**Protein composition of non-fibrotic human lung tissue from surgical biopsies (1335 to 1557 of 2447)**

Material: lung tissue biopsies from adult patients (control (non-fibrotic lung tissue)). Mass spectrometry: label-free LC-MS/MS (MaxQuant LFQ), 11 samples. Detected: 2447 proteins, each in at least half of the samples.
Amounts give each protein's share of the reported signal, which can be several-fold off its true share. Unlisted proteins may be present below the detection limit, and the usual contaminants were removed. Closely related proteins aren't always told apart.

| rank | gene | share (ppm) | detected in |
| --- | --- | --- | --- |
| 1335 | ECI1 | 47 | 11/11 |
| 1336 | CTSS | 47 | 11/11 |
| 1337 | ALDH1B1 | 46 | 11/11 |
| 1338 | COPE | 46 | 11/11 |
| 1339 | JUP | 46 | 11/11 |
| 1340 | HINT2 | 46 | 11/11 |
| 1341 | SNX12 | 46 | 11/11 |
| 1342 | AIP | 46 | 11/11 |
| 1343 | COX6C | 46 | 11/11 |
| 1344 | NUCB2 | 46 | 11/11 |
| 1345 | FHOD1 | 46 | 11/11 |
| 1346 | ELN | 46 | 10/11 |
| 1347 | DEK | 46 | 11/11 |
| 1348 | DCPS | 46 | 11/11 |
| 1349 | TCEA1 | 46 | 11/11 |
| 1350 | PSMD9 | 46 | 11/11 |
| 1351 | CYCS | 46 | 11/11 |
| 1352 | ADSL | 46 | 11/11 |
| 1353 | PDCD5 | 45 | 11/11 |
| 1354 | PPM1F | 45 | 11/11 |
| 1355 | ITGA2 | 45 | 9/11 |
| 1356 | ACIN1 | 45 | 11/11 |
| 1357 | CASP1 | 45 | 11/11 |
| 1358 | IGFBP7 | 45 | 11/11 |
| 1359 | HMGCL | 45 | 11/11 |
| 1360 | ALDH3A2 | 45 | 11/11 |
| 1361 | AIF1 | 45 | 11/11 |
| 1362 | GIMAP1 | 45 | 11/11 |
| 1363 | PDIA5 | 45 | 11/11 |
| 1364 | EIF3B | 45 | 10/11 |
| 1365 | LGALS3BP | 45 | 11/11 |
| 1366 | GPD1 | 45 | 11/11 |
| 1367 | SCCPDH | 45 | 11/11 |
| 1368 | SMARCC2 | 45 | 11/11 |
| 1369 | SNTB2 | 45 | 11/11 |
| 1370 | GMPR2 | 45 | 11/11 |
| 1371 | UBQLN1 | 44 | 11/11 |
| 1372 | HNRNPAB | 44 | 11/11 |
| 1373 | EIF3F | 44 | 11/11 |
| 1374 | MUC1 | 44 | 10/11 |
| 1375 | AHCYL1 | 44 | 11/11 |
| 1376 | PSMD5 | 44 | 11/11 |
| 1377 | DSP | 44 | 11/11 |
| 1378 | MGP | 44 | 7/11 |
| 1379 | TPP2 | 44 | 11/11 |
| 1380 | NOMO1/NOMO3/NOMO2 | 44 | 11/11 |
| 1381 | PFDN2 | 44 | 10/11 |
| 1382 | PIN1 | 44 | 11/11 |
| 1383 | CSPG4 | 44 | 11/11 |
| 1384 | C8G | 44 | 11/11 |
| 1385 | FKBP2 | 43 | 11/11 |
| 1386 | AHNAK2 | 43 | 10/11 |
| 1387 | ASL | 43 | 11/11 |
| 1388 | C8A | 43 | 11/11 |
| 1389 | ACOT1/ACOT2 | 43 | 10/11 |
| 1390 | TIMM9 | 43 | 11/11 |
| 1391 | ACSL1 | 43 | 11/11 |
| 1392 | INF2 | 43 | 11/11 |
| 1393 | AQP4 | 43 | 10/11 |
| 1394 | PTPA | 43 | 11/11 |
| 1395 | GARS1 | 43 | 11/11 |
| 1396 | DCLK1 | 43 | 9/11 |
| 1397 | HOOK3 | 43 | 11/11 |
| 1398 | DNAJC8 | 43 | 10/11 |
| 1399 | UCHL3 | 43 | 11/11 |
| 1400 | ESAM | 43 | 11/11 |
| 1401 | MPP1 | 42 | 11/11 |
| 1402 | ETF1 | 42 | 11/11 |
| 1403 | STK10 | 42 | 11/11 |
| 1404 | ATP6V1H | 42 | 11/11 |
| 1405 | HARS1 | 42 | 11/11 |
| 1406 | LYPLA1 | 42 | 11/11 |
| 1407 | HLA-C | 42 | 10/11 |
| 1408 | TNPO1 | 42 | 11/11 |
| 1409 | RTRAF | 42 | 11/11 |
| 1410 | RPS6KA3 | 42 | 11/11 |
| 1411 | F12 | 42 | 11/11 |
| 1412 | IGHV3-30/IGHV3-23 | 42 | 10/11 |
| 1413 | FARP1 | 42 | 10/11 |
| 1414 | SWAP70 | 41 | 11/11 |
| 1415 | UBA2 | 41 | 11/11 |
| 1416 | SBSPON | 41 | 11/11 |
| 1417 | UBR4 | 41 | 10/11 |
| 1418 | DHRS4 | 41 | 11/11 |
| 1419 | THBS1 | 41 | 11/11 |
| 1420 | ACP1 | 41 | 11/11 |
| 1421 | YARS1 | 41 | 11/11 |
| 1422 | SDCBP | 41 | 11/11 |
| 1423 | RFTN1 | 41 | 11/11 |
| 1424 | MTARC2 | 41 | 11/11 |
| 1425 | PSMD7 | 41 | 11/11 |
| 1426 | SPARCL1 | 41 | 11/11 |
| 1427 | COPZ1 | 41 | 11/11 |
| 1428 | FAU | 41 | 11/11 |
| 1429 | SH3GLB1 | 41 | 11/11 |
| 1430 | PRTN3 | 41 | 7/11 |
| 1431 | MAT2A | 40 | 11/11 |
| 1432 | CFD | 40 | 10/11 |
| 1433 | PFKM | 40 | 11/11 |
| 1434 | MACROH2A2 | 40 | 11/11 |
| 1435 | TSTD1 | 40 | 11/11 |
| 1436 | STIM1 | 40 | 11/11 |
| 1437 | ARF4 | 40 | 8/11 |
| 1438 | PLD3 | 40 | 11/11 |
| 1439 | NPTN | 40 | 11/11 |
| 1440 | GPX4 | 40 | 11/11 |
| 1441 | NDUFA9 | 40 | 11/11 |
| 1442 | VPS4B | 40 | 11/11 |
| 1443 | NEDD8 | 40 | 11/11 |
| 1444 | CDV3 | 40 | 11/11 |
| 1445 | IGHV1-18 | 40 | 11/11 |
| 1446 | PSMD1 | 40 | 11/11 |
| 1447 | ETHE1 | 40 | 8/11 |
| 1448 | TMEM109 | 39 | 10/11 |
| 1449 | CDC5L | 39 | 11/11 |
| 1450 | CYC1 | 39 | 10/11 |
| 1451 | S100A12 | 39 | 7/11 |
| 1452 | PALM | 39 | 11/11 |
| 1453 | PAICS | 39 | 11/11 |
| 1454 | PURA | 39 | 11/11 |
| 1455 | MOGS | 39 | 11/11 |
| 1456 | CRK | 39 | 11/11 |
| 1457 | CHMP4B | 39 | 11/11 |
| 1458 | TAF15 | 38 | 10/11 |
| 1459 | BSG | 38 | 11/11 |
| 1460 | COASY | 38 | 11/11 |
| 1461 | PPP2R2A | 38 | 11/11 |
| 1462 | RCC1 | 38 | 10/11 |
| 1463 | PLXDC2 | 38 | 11/11 |
| 1464 | DYNLRB1 | 38 | 10/11 |
| 1465 | ACOT9 | 38 | 11/11 |
| 1466 | SAR1A | 38 | 11/11 |
| 1467 | DIAPH1 | 38 | 11/11 |
| 1468 | CDH1 | 38 | 11/11 |
| 1469 | SCPEP1 | 38 | 11/11 |
| 1470 | PFKP | 38 | 11/11 |
| 1471 | CNRIP1 | 38 | 11/11 |
| 1472 | PSMD14 | 38 | 11/11 |
| 1473 | APOM | 37 | 11/11 |
| 1474 | KRAS | 37 | 10/11 |
| 1475 | SNRPD1 | 37 | 11/11 |
| 1476 | PCDH1 | 37 | 10/11 |
| 1477 | EFEMP2 | 37 | 11/11 |
| 1478 | BPNT1 | 37 | 11/11 |
| 1479 | TMX1 | 37 | 10/11 |
| 1480 | OCIAD1 | 37 | 10/11 |
| 1481 | KLKB1 | 37 | 10/11 |
| 1482 | CBX1 | 37 | 11/11 |
| 1483 | MME | 37 | 9/11 |
| 1484 | CACYBP | 36 | 11/11 |
| 1485 | PSMD13 | 36 | 10/11 |
| 1486 | DCXR | 36 | 11/11 |
| 1487 | SEC24C | 36 | 11/11 |
| 1488 | PRKG1 | 36 | 11/11 |
| 1489 | KPNA4 | 36 | 11/11 |
| 1490 | IL16 | 36 | 11/11 |
| 1491 | FOLR1 | 36 | 11/11 |
| 1492 | KLC1 | 36 | 11/11 |
| 1493 | MMP9 | 36 | 11/11 |
| 1494 | UROD | 36 | 11/11 |
| 1495 | BOLA2 | 36 | 11/11 |
| 1496 | TOM1 | 36 | 11/11 |
| 1497 | NME3 | 36 | 11/11 |
| 1498 | TLN2 | 36 | 11/11 |
| 1499 | DST | 36 | 10/11 |
| 1500 | GBE1 | 36 | 11/11 |
| 1501 | RAD23A | 36 | 11/11 |
| 1502 | NEBL | 36 | 11/11 |
| 1503 | YAP1 | 36 | 10/11 |
| 1504 | IPO5 | 36 | 11/11 |
| 1505 | COL6A5 | 36 | 11/11 |
| 1506 | NQO2 | 36 | 10/11 |
| 1507 | GFUS | 36 | 10/11 |
| 1508 | ME2 | 36 | 11/11 |
| 1509 | CETN2 | 36 | 11/11 |
| 1510 | NDRG2 | 36 | 10/11 |
| 1511 | NDUFA10 | 35 | 11/11 |
| 1512 | GALK1 | 35 | 11/11 |
| 1513 | WFS1 | 35 | 11/11 |
| 1514 | LPCAT1 | 35 | 11/11 |
| 1515 | GPS1 | 35 | 11/11 |
| 1516 | APOL1 | 35 | 8/11 |
| 1517 | PPP1R12B | 35 | 11/11 |
| 1518 | RPL35A | 35 | 11/11 |
| 1519 | FARSA | 35 | 11/11 |
| 1520 | TFG | 35 | 10/11 |
| 1521 | MAPK1 | 35 | 11/11 |
| 1522 | EPX | 35 | 11/11 |
| 1523 | CTSL | 35 | 9/11 |
| 1524 | PSMD12 | 35 | 11/11 |
| 1525 | FN3KRP | 35 | 11/11 |
| 1526 | PITPNB | 35 | 10/11 |
| 1527 | DBN1 | 35 | 10/11 |
| 1528 | S100A13 | 35 | 11/11 |
| 1529 | CLDN18 | 35 | 10/11 |
| 1530 | GOT1 | 35 | 11/11 |
| 1531 | ELMO1 | 35 | 11/11 |
| 1532 | SH3GL1 | 34 | 11/11 |
| 1533 | FBL | 34 | 11/11 |
| 1534 | SIRPB1/SIRPA | 34 | 11/11 |
| 1535 | ATP5MF | 34 | 11/11 |
| 1536 | BUB3 | 34 | 11/11 |
| 1537 | MAP2 | 34 | 10/11 |
| 1538 | RPS15 | 34 | 10/11 |
| 1539 | SVIL | 34 | 11/11 |
| 1540 | GSTT1 | 34 | 10/11 |
| 1541 | RPL18A | 34 | 11/11 |
| 1542 | ECHDC1 | 34 | 11/11 |
| 1543 | XPO1 | 34 | 11/11 |
| 1544 | SUMF2 | 34 | 11/11 |
| 1545 | BIN1 | 34 | 11/11 |
| 1546 | EFR3A | 34 | 6/11 |
| 1547 | THY1 | 34 | 11/11 |
| 1548 | UACA | 33 | 11/11 |
| 1549 | DMTN | 33 | 8/11 |
| 1550 | EVL | 33 | 11/11 |
| 1551 | GTF2I | 33 | 11/11 |
| 1552 | SRRM2 | 33 | 11/11 |
| 1553 | NAXD | 33 | 11/11 |
| 1554 | KIAA1217 | 33 | 11/11 |
| 1555 | TMOD1 | 33 | 11/11 |
| 1556 | NHLRC2 | 33 | 11/11 |
| 1557 | EIF5 | 33 | 11/11 |